Title: CTHT_0034130 Adenylyl cyclase-associated protein in Chaetomium thermophilum

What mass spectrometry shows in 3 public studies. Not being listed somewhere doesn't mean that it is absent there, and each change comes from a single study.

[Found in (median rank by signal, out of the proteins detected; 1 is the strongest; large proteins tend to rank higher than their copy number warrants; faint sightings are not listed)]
  mycelium: rank 510 of 3700 (1 study)
  cultured cells: rank 790 of 5000 (1 study)

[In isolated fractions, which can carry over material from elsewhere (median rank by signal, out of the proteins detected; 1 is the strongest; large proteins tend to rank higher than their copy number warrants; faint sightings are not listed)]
  cultured cells, high-molecular-weight SEC fractions: rank 230 of 3000 (1 study)